**Mus musculus Tacc3 – Transforming acidic coiled-coil-containing protein 3**

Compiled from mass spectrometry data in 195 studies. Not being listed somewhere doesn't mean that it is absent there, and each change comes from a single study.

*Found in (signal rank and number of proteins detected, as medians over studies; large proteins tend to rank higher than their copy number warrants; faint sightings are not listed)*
• mini-oocytes: #80 of 6000 (1 study)
• full-grown oocytes: #73 of 3200 (2 studies, 28 to 120)
• germinal vesicle oocytes: #180 of 3800 (2 studies, 140 to 210)
• oocytes: #130 of 2000 (9 studies, middle half 91 to 200)
• late 1-cell embryo: #210 of 5200 (2 studies, 200 to 230)
• late 2-cell embryo: #230 of 5200 (2 studies, 220 to 250)
• MII oocytes: #240 of 3800 (4 studies, 150 to 260)
• metaphase II oocytes: #180 of 1600 (1 study)
• 1-cell embryo: #220 of 2000 (2 studies, 220 to 230)
• 2-cell embryo: #270 of 1800 (2 studies, 260 to 280)
• 4-cell embryo: #260 of 1700 (4 studies, 200 to 270)
• MH22a cells: #510 of 6300 (1 study)
• oocytes and preimplantation embryos: #370 of 2600 (1 study)
• 8-cell embryo: #360 of 1900 (4 studies, 220 to 400)
• morula: #440 of 2400 (4 studies, 310 to 490)
• embryo: #920 of 5400 (2 studies, 110 to 1700)
• spermatocytes: #1100 of 7000 (1 study)
• spermatogonia: #1100 of 5900 (2 studies, 840 to 1400)
• ML-1 cells: #1300 of 7000 (1 study)
• natural killer cells: #1200 of 4600 (1 study)
• lymph node T cells: #1500 of 7000 (1 study)
• blastocyst: #1200 of 4300 (4 studies, 1100 to 1300)
• B16-F10 cells: #1700 of 7400 (1 study)
• posterior presomitic mesoderm: #1800 of 7400 (1 study)
• Renca cells: #640 of 920 (1 study)
• anterior presomitic mesoderm: #1900 of 7500 (1 study)
• muscle satellite cells: #1200 of 2700 (1 study)
• somites: #2000 of 7500 (1 study)
• E0771 cells: #1800 of 6000 (1 study)
• Pfa1 cells: #1500 of 4100 (1 study)
• retinal progenitor cells: #1700 of 4700 (1 study)
• cytotoxic T cells: #2000 of 6600 (5 studies, 1400 to 2500)
• neural stem cells: #1900 of 6000 (2 studies, 1700 to 2100)
• kidney medullary cells: #1600 of 4200 (1 study)
• bone marrow-derived macrophages: #2000 of 6300 (3 studies, 1900 to 2300)
• CD8+ T cells: #2100 of 6800 (10 studies, middle half 1600 to 2800)
• embryonic stem cells: #1900 of 5000 (24 studies, middle half 1500 to 2300)
• testis: #2400 of 7800 (4 studies, 930 to 3800)
• head: #2100 of 5800 (1 study)
• T-cell blasts: #1800 of 4100 (1 study)
• B cells: #2400 of 7500 (1 study)
• gastruloids: #2000 of 5000 (1 study)
• Hoxb8 progenitor cells: #2000 of 4800 (1 study)
• Th2 cells: #2400 of 7200 (2 studies, 2000 to 2800)
• mammary tumor cells: #1500 of 2700 (1 study)
• Th17 cells: #2200 of 6000 (1 study)
• NIH-3T3 cells: #2200 of 5700 (5 studies, 970 to 3000)
• hematopoietic progenitor cells: #2400 of 6600 (1 study)
• neuroblastoma tumor: #2800 of 8200 (2 studies, 1800 to 3700)
• T cells: #2500 of 6800 (2 studies, 2000 to 3100)
• pre-B cells: #1700 of 3100 (1 study)
• blood progenitor cells: #2800 of 8300 (1 study)
• right atrium: #2300 of 5500 (1 study)
• round spermatids: #2400 of 6100 (2 studies, 1600 to 3300)
• MutuDC cells: #2500 of 6400 (1 study)
• small intestine: #2600 of 6900 (1 study)
• CLU177 cells: #2000 of 4100 (1 study)
• mIMCD-3 cells: #2300 of 5100 (2 studies, 2200 to 2300)
• B16 cells: #2400 of 5600 (1 study)
• Hepa 1-6 cells: #2500 of 6100 (2 studies, 1000 to 4000)
• BV-2 cells: #2600 of 6200 (3 studies, 920 to 4500)
• small cell lung cancer cells: #2500 of 5700 (1 study)
• left atrium: #2400 of 5500 (1 study)
• CGR8 cells: #2600 of 6000 (1 study)
• femur: #2700 of 6200 (1 study)
• embryonic fibroblasts: #2800 of 6400 (17 studies, middle half 2000 to 3600)
• CD4+ T cells: #2900 of 6600 (4 studies, 2300 to 3200)
• bone marrow inflammatory monocytes: #2900 of 6700 (1 study)
• pluripotent stem cells: #3000 of 7000 (1 study)
• intestinal organoids: #2500 of 4600 (1 study)
• spinal cord macrophages: #3400 of 8400 (1 study)
• spinal cord stem cell cultures: #3300 of 7700 (1 study)
• fetal liver HSPCs: #2400 of 3800 (1 study)
• GT1-7 cells: #2400 of 3700 (1 study)
• immortalized bone marrow-derived macrophages: #2800 of 5100 (3 studies, 870 to 3500)
• neocortex: #2900 of 5100 (1 study)
• Neuro-2a cells: #3400 of 7200 (2 studies, 2300 to 4500)
• embryo head: #3500 of 7400 (1 study)
• BMA3.1A7 cells: #3000 of 5500 (1 study)
• muscle stem cells: #3400 of 6900 (1 study)
• spleen: #3700 of 8100 (4 studies, 2000 to 5300)
• Ba/F3 cells: #3000 of 5300 (2 studies, 3000 to 3100)
• lung adenocarcinoma cells: #3100 of 5500 (1 study)
• pelvis: #3300 of 6100 (1 study)
• forearm bone: #3400 of 6400 (1 study)
• right ventricle: #3000 of 5100 (1 study)
• hippocampal neurons: #3800 of 8000 (1 study)
• primary myoblasts: #3400 of 6000 (1 study)
• bone marrow monocytes: #2900 of 4200 (1 study)
• NSC-34 cells: #3500 of 6300 (1 study)
• mast cells: #3600 of 6600 (1 study)
• immortalized macrophages: #3200 of 4900 (1 study)
• left ventricle: #3400 of 4900 (1 study)
• γδT17 cells: #3800 of 6100 (1 study)
• J774A.1 cells: #3800 of 5900 (1 study)
• N9 microglia: #4000 of 6300 (1 study)
• IMG microglial cells: #4500 of 8100 (1 study)
• ovary: #4500 of 7900 (1 study)
• tenocytes: #4200 of 6200 (1 study)
• thymus: #4700 of 8000 (1 study)
• hepatoma cells: #5200 of 8600 (1 study)
• C2C12 cells: #4800 of 7200 (1 study)
• pancreatic cancer cells: #4800 of 7100 (1 study)
• lung fibroblasts: #4800 of 7100 (1 study)

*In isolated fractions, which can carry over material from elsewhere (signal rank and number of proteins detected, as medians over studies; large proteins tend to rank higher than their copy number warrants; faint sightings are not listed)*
• brown adipose tissue, mitochondria: #260 of 960 (1 study)
• bone marrow, cytoplasm: #1900 of 8000 (1 study)

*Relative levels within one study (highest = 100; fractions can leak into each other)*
• germinal vesicle oocytes 100, metaphase II oocytes 73, 1-cell embryo 50, 2-cell embryo 42, down to blastocyst 5
• late 2-cell embryo 100, late 1-cell embryo 98, 4-cell embryo 94, MII oocytes 90, down to blastocyst 21
• fractions of neural stem cells: cytosol 100, whole 67, nucleus 24

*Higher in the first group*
• LPS + IL-4 stimulation vs naive [primary B cells from mouse lymph nodes, activated in culture]: quantified only in LPS + IL-4 (n=3)
• activated vs naive [primary B cells from mouse lymph nodes]: quantified only in Activated control (n=3)
• anti-CD40 (40 h) vs naive [B cells purified from lymph nodes of adult C57BL/6 mice]: 23× (n=3)
• anti-CD40 + IL-4 (40 h) vs naive [B cells purified from lymph nodes of adult C57BL/6 mice]: 90× (n=3)
• anti-IgM (40 h) vs naive [B cells purified from lymph nodes of adult C57BL/6 mice]: 160× (n=3)
• anti-IgM + anti-CD40 (40 h) vs naive [B cells purified from lymph nodes of adult C57BL/6 mice]: 200× (n=3); this study has 2 more such comparisons
• T-cadherin siRNA vs control siRNA [C2C12 mouse myotubes]: 3.2× (n=4)
• Acly shRNA knockdown vs control [mouse C3H10T1/2 cells]: 2.1× (n=3)
• FOXK1 overexpression vs empty vector, non-stimulated [primary CD4+ T cells from mice transduced with a Foxk1 vector vs primary CD4+ T cells from mice transduced with an empty vector]: 1.6× (n=4)
• FOXK1 overexpression vs empty vector, both activated with CD3/CD28 for 24 h [primary CD4+ T cells from mice transduced with a Foxk1 vector vs primary CD4+ T cells from mice transduced with an empty vector]: 1.5× (n=4)
• late G1 (high phospho-Rb) vs G0/early G1 (low phospho-Rb) [activated OT-1 CD8 T cells expanded in culture from mouse lymph nodes, fixed and sorted by cell cycle phase]: 2.4× (n=3)
• S phase vs late G1 phase [activated OT-1 CD8 T cells expanded in culture from mouse lymph nodes, fixed and sorted by cell cycle phase]: 1.6× (n=3)
• G2 and M phase vs late G1 phase [activated OT-1 CD8 T cells expanded in culture from mouse lymph nodes, fixed and sorted by cell cycle phase]: 2× (n=3)
• CD3/CD28 stimulation for 48 h vs not stimulated, Foxk1 knockout [CD8+ T cells from wild-type mice]: quantified only in KO 48 h (n=4)
• Kras G12D induction (doxycycline 24 h) vs uninduced [mouse iKras pancreatic ductal adenocarcinoma cells]: 3.3× (n=2)
• interleukin-4 (24 h) vs untreated, in wild type cells [immortalized adult-derived mouse microglial (IMG) cells]: 1.7× (n=3)
• LPS (24 h) vs untreated, in wild type cells [immortalized adult-derived mouse microglial (IMG) cells]: 1.7× (n=3)
• LPS (24 h) vs untreated, in Kdm5b knockout cells [immortalized adult-derived mouse microglial (IMG) cells]: 1.9× (n=3)
• LPS (24 h) vs untreated, in MARCKS knockout cells [immortalized mouse macrophages with CRISPR MARCKS knockout]: 1.6× (n=3)
• differentiated (Wnt inhibition, IWP-2) vs crypt-like (Wnt stimulation, CHIR99021) [mini-gut organoids grown in Matrigel from mouse Lgr5+ intestinal stem cells]: 1.6× (n=3)
• ethanol vs untreated, in wild-type cells [mouse kidney medullary (KM) cells]: 1.8× (n=3)
• CDAHFD vs regular chow [liver of mice]: quantified only in CDAHFD (n=6)
• low arginine vs normal arginine medium, both with DMSO [mouse MBEC4 brain microvascular endothelial cells]: 1.9× (n=3)
• low arginine vs normal arginine medium, both with GCN2iB [mouse MBEC4 brain microvascular endothelial cells]: 2.1× (n=3)
• valinomycin vs vehicle [mouse NIH-3T3 fibroblasts]: quantified only in Valinomycin (n=3)
• S phase vs G1 phase [mouse NIH3T3 fibroblasts, fixed and sorted by cell cycle phase]: 1.8× (n=4)
• G2 and M phase vs G1 phase [mouse NIH3T3 fibroblasts, fixed and sorted by cell cycle phase]: 3.3× (n=4)
• postnatal day 5 vs day 2 [oocytes isolated from mouse ovaries]: 7.5× (n=6)
• postnatal day 10 vs day 5 [oocytes isolated from mouse ovaries]: 1.8× (n=6)
• postnatal day 15 vs day 10 [oocytes isolated from mouse ovaries]: 2.1× (n=6)
• siRNA knockdown vs negative control siRNA [cultured NG2-positive pericytes from mouse skin]: 2.3× (n=3)
• Psmb7 knockout vs ROSA control knockout, both stimulated with LPS [RAW264.7-Dox-Cas9 mouse macrophage cells with Cas9 induced by doxycycline]: 2.1× (n=3)
• cold (5 °C) vs thermoneutral (30 °C), 3 weeks [subcutaneous white adipose tissue of male C57BL/6J mice]: 2.1× (n=5)

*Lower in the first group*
• 8-cell embryo vs 4-cell embryo [mouse oocytes and preimplantation embryos]: 1.6× (n=3)
• Eif4a1 knockout vs wild type [splenic B cells from Cd23-cre mice activated for 24 h on CD40L-expressing feeder cells with IL-4]: 6.9× (n=3)
• Myc knockout vs control [splenic follicular B cells from mice, sorted and activated in culture with anti-IgM and IL-4 for 24 h]: 4.1× (n=3)
• rapamycin vs no rapamycin, both with anti-IgM + anti-CD40 + IL-4 [primary B cells from mouse lymph nodes, activated in culture]: 6.7× (n=3)
• TLR9 ligand added vs none, in wild-type B cells stimulated with anti-IgM and anti-CD40 [splenic CD23+ B cells from mice, purified and stimulated in vitro]: 1.3× (n=4)
• TLR9 ligand added vs none, in Rock1 knockout B cells stimulated with anti-IgM and anti-CD40 [splenic CD23+ B cells from mice, purified and stimulated in vitro]: 1.5× (n=4)
• midostaurin (100 nM, 24 h) vs untreated [subcellular fractions of mouse Ba/F3 cells expressing FLT3-ITD in the juxtamembrane domain]: 2.1× (n=3)
• blastocyst vs full-grown oocyte [blastocysts from C57BL/6J female x PWK/PhJ male mice, cultured in vitro from 8-cell embryos vs full-grown oocytes of C57BL/6J female mice]: 17× (n=2)
• mTOR inhibitor (2 days) vs normal E4.5 [single pre-implantation mouse embryos]: 2.5× (n=5)
• mTOR inhibitor (5 days) vs normal E4.5 [single pre-implantation mouse embryos]: 1.9× (n=4)
• CPT1 inhibitor vs none, both under mTOR inhibitor for 5 days [single pre-implantation mouse embryos]: 2.3× (n=4)
• FOXO inhibitor vs none, both with L-carnitine under mTOR inhibitor for 5 days [single pre-implantation mouse embryos]: 2× (n=5)
• 24 h starvation vs untreated [cultured Kras-driven mouse cancer cells (PMXS vector control line)]: 1.3× (n=3)
• SGC-0946 vs DMSO [mouse CD8 T cells activated and expanded in culture for 8 days]: 1.6× (n=4)
• ZNG1 mutant vs wild type, both with Beng50 [cultured mouse cells with mutant ZNG1 vs cultured mouse cells with wild-type ZNG1]: 2.2× (n=4)
• untreated culture for 12 h vs 0 h [cultured early preimplantation embryos of mice]: 1.8× (n=2)
• 96 h vs 0 h [mouse embryonic stem cell-derived gastruloids]: 1.6× (n=3)
• 120 h vs 0 h [mouse embryonic stem cell-derived gastruloids]: 1.5× (n=3)
• 72 h vs 0 h [mouse embryonic stem cell-derived gastruloids]: 1.6× (n=3)
• day 4 neutrophils vs day 0 progenitors, control cells [neutrophils differentiated from mouse Hoxb8 cells for 4 days vs mouse Hoxb8 cell-derived progenitors, before differentiation]: 6.5× (n=3)
• LPS (12 h) vs untreated [immortalised bone marrow-derived macrophages (iBMDM) from mice, control sgRNA]: 1.7× (n=4)
• Mycobacterium tuberculosis infection (MOI 5, 24 h) vs uninfected [J774.2 mouse macrophage cells]: 3.8× (n=3)
• 450 mOsm/l medium vs 350 mOsm/l control, both at 37 °C [quiescent primary lung fibroblasts from mice, grown to confluence in culture]: 1.5× (n=2)
• 32 °C vs 37 °C, both in 350 mOsm/l medium [quiescent primary lung fibroblasts from mice, grown to confluence in culture]: 1.6× (n=2)
• Neisseria OMVs (50 µg/mL, 24 h) vs PBS [mouse macrophages in culture]: 1.6× (n=3)
• LPS (100 ng/ml, 24 h) vs untrained [macrophages differentiated in culture from mouse Hoxb8 progenitors with M-CSF]: quantified only in untrained (n=4)
• poly(I:C) (10 µg/ml, 24 h) vs untrained [macrophages differentiated in culture from mouse Hoxb8 progenitors with M-CSF]: quantified only in untrained (n=4)
• IgE and IL-4 vs untreated [cultured primary mouse mast cells]: 1.8× (n=4)
• IL-4 and IL-33 vs untreated [cultured primary mouse mast cells]: 1.5× (n=4)
• IgE, IL-4 and IL-33 vs untreated [cultured primary mouse mast cells]: 2.2× (n=4)
• 4F mini-oocytes (day 21) vs in vivo fully grown oocytes [oocyte-like cells (mini-oocytes) induced in culture from mouse embryonic stem cells vs fully grown oocytes collected from ovaries of mice]: 4.4× (n=3)
• 8F mini-oocytes (day 21) vs in vivo fully grown oocytes [oocyte-like cells (mini-oocytes) induced in culture from mouse embryonic stem cells vs fully grown oocytes collected from ovaries of mice]: 5.3× (n=3)
• E15.5 vs E14 [neocortex lysate of CD-1 mice]: 2.2× (n=3)
• cycloheximide vs control [mouse NIH/3T3 fibroblasts]: 2× (n=4)
• day 3 vs day 1 after plating, wild-type Erk1 [NIH3T3 mouse fibroblast stable clones expressing human Erk1]: 2.3× (n=3)
• IFN-γ and LPS (24 h) vs untreated [mouse RAW264.7 macrophage cell line]: 3.8× (n=3, technical repeats)
• LPS vs untreated, in ROSA control knockout cells [RAW264.7-Dox-Cas9 mouse macrophage cells with Cas9 induced by doxycycline]: 2.8× (n=3)
• round spermatids vs late diplotene spermatocytes [sorted male germ cells from mouse testis]: 2.1× (n=3)
• 4 weeks vs 1 week of age [spleen of C57BL/6J mice]: 2.7× (n=10)
• Stra8-Cre Rnu11 (U11 snRNA) knockout vs control [testes of postnatal day 14 mice]: 1.6× (n=3)

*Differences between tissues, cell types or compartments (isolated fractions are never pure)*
• nucleus vs whole cell input [mouse neural stem cells]: 2.8× lower (n=4)
• nucleus vs cytosol [mouse neural stem cells]: 4.3× lower (n=4)
• TIS vs parental cell lysate [Mus musculus T-cell blasts]: 5.4× lower (n=3)
• exosomes vs parental cell lysate [Mus musculus T-cell blasts]: 18× lower (n=3)
• TIS vs parental cell lysate [Mus musculus T-cell blasts]: 13× lower (n=3)

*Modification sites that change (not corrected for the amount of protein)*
• S347 phosphorylation (Q9JJ11): EPO vs untreated, wild-type JAK2 [mouse Ba/F3 pro-B cells expressing JAK2]: 3.1× higher (n=4)
• S347 phosphorylation (Q9JJ11): ruxolitinib and EPO vs EPO alone, wild-type JAK2 [mouse Ba/F3 pro-B cells expressing JAK2]: 3.5× lower (n=4)
• S347 phosphorylation (Q9JJ11): Ybx1 shRNA knockdown vs non-targeting shRNA [mouse Ba/F3 pro-B cells expressing JAK2 V617F]: 2.2× higher (n=4)
• S71 phosphorylation (Q9JJ11): Ybx1 shRNA knockdown vs non-targeting shRNA [mouse Ba/F3 pro-B cells expressing JAK2 V617F]: 1.7× lower (n=4)
• S71 phosphorylation (Q9JJ11): quizartinib (24 h) vs untreated [mouse Ba/F3 cells expressing FLT3-ITD with the insertion in the juxtamembrane domain]: 2.3× lower (n=4)
• S71 phosphorylation (Q9JJ11): 4OHT induction of cRAF-ErT2 (2 h) vs non-induced, both with DMSO [Erk1-knockout, Erk2-null mouse embryonic stem cells expressing analogue-sensitive Erk2 Q103A and inducible cRAF-ErT2]: 2.6× higher (n=3)
• S71 phosphorylation (Q9JJ11): 1-NM-PP1 vs DMSO pretreatment, both with 4OHT induction [Erk1-knockout, Erk2-null mouse embryonic stem cells expressing analogue-sensitive Erk2 Q103A and inducible cRAF-ErT2]: 2.2× lower (n=3)
• S71 phosphorylation (Q9JJ11): day 3 vs day 1 after plating, Erk1 R84H [mouse NIH3T3 cell clones stably expressing human Erk1]: 2.6× lower (n=3)
• T59 phosphorylation (Q9JJ11): HBSS starvation (1 h) vs fed DMEM, in ULK1-re-expressing cells [ULK1/ULK2 double knockout mouse embryonic fibroblasts]: 2.2× lower (n=5)